Os05g0157200 Os05g0157200 protein, Oryza sativa

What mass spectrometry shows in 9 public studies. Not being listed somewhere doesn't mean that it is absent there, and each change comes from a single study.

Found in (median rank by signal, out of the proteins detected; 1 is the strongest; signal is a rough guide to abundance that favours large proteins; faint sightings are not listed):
- seed [rank 560 of 6000 (1 study)]
- cultured cells [rank 390 of 1900 (1 study)]
- seedling [rank 600 of 4200 (1 study)]
- shoot (Oryza sativa with Rhizoctonia solani) [rank 680 of 4300 (1 study)]
- shoot [rank 720 of 4300 (1 study)]
- leaf [rank 1200 of 7700 (4 studies, 550 to 2300)]

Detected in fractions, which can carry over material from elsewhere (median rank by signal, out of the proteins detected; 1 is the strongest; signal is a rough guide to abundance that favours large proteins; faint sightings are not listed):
- leaf sheath, plasma membrane [rank 290 of 1900 (1 study)]
- leaf, plasma membrane [rank 300 of 2000 (1 study)]
- shoot, extracellular vesicles (Oryza sativa with Rhizoctonia solani) [rank 420 of 3300 (1 study)]
- etiolated seedling, plasma membrane [rank 280 of 1500 (1 study)]
- mature grain, starch granules [rank 280 of 1200 (1 study)]
- shoot, extracellular vesicles [rank 520 of 3900 (1 study)]